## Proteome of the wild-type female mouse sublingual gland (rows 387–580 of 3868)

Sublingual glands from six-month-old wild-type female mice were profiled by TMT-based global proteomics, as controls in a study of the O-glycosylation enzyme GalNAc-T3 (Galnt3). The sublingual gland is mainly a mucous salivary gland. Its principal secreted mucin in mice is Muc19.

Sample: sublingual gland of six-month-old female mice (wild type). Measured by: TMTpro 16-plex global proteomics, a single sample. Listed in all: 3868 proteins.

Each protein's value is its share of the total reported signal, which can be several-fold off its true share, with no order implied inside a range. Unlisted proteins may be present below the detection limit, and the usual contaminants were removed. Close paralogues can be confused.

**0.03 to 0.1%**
- Aco1
- Acot1
- Adh5
- Agr2
- Ahsg
- Aifm1
- Akr7a2
- Aldh1a7
- Aldh3a2
- Anxa7
- Apoa4
- Arfgap3
- Arpc2
- Arpc4
- Ass1
- Atic
- Atp1b1
- Atp5pb
- Atp5pf
- Atp6v1a
- B4galt1
- Bcat2
- Cad
- Calu
- Cand1
- Capzb
- Cast
- Cavin1
- Cbr3
- Cct7
- Cd2ap
- Cdh1
- Clic1
- Clta
- Cndp2
- Cnpy2
- Cope
- Coro1b
- Cox4i1
- Cox5a
- Cox6b1
- Cs
- Cstb
- Ctnna1
- Ctsb
- Ctsd
- Cycs
- Dctn2
- Ddx17
- Dhx9
- Dlat
- Dnase1
- Dpp3
- Dpysl2
- Dsg2
- Ehd2
- Ehd4
- Eif3c
- Eif4a1
- Eif4b
- Erlin2
- Erp29
- Etfdh
- Ezr
- Fkbp4
- G6pdx
- Galnt12
- Gars1
- Gatd3
- Gc
- Gcn1
- Glod4
- Gmppb
- Gnb2
- Golga2
- Golm1
- Gpd1
- Gpd2
- Gpx1
- Gsr
- Gsta3
- Hadh
- Hibch
- Hist1h2af
- Hnrnpab
- Hnrnpf
- Hnrnpul2
- Idh3a
- Ighm
- Itga6
- Jup
- Lamb1
- Lars1
- Lbr
- Ldhb
- Lima1
- Lrba
- Lrpprc
- Manf
- Matr3
- Mia2
- Mmut
- Mtarc2
- Naga
- Nars1
- Ndufa4
- Ndufs3
- Ndufv1
- Nipsnap2
- Nme2
- Npepps
- Nsf
- Nucks1
- Numa1
- Oxr1
- Pcca
- Pccb
- Pdhb
- Pdia5
- Pgp
- Ppp2r1a
- Prkar1a
- Prrc1
- Psma1
- Psma6
- Psma7
- Psmc1
- Psmc2
- Psmc3
- Psmd11
- Psme1
- Ptpn6
- Pura
- Q91V76 – Ester hydrolase C11orf54 homolog
- Qars1
- Rab11b
- Rab1b
- Rab2a
- Rab3d
- Rab7a
- Rad23b
- Ran
- Rdx
- Rhoa
- Rnh1
- Rpl10
- Rpl11
- Rpl15
- Rpl18a
- Rpl19
- Rpl23
- Rpl26
- Rpl27
- Rpl28
- Rpl35a
- Rpl9
- Rps12
- Rps7
- Rpsa
- S100a11
- Scfd1
- Sec22b
- Septin2
- Serpinb6
- Set
- Sh3bgrl3
- Shmt2
- Slc25a3
- Slc3a2
- Sntb1
- Sod2
- Spcs2
- Srsf3
- Ssb
- Ssr1
- Sub1
- Sucla2
- Tardbp
- Tcp1
- Tm9sf3
- Tmed2
- Tmod3
- Tmpo
- Tpm4
- Trim28
- U2af2
- Uqcrb
- Uqcrc1
- Uqcrfs1
- Usp5
- Vdac3
- Ybx1
- Ywhab
- Ywhah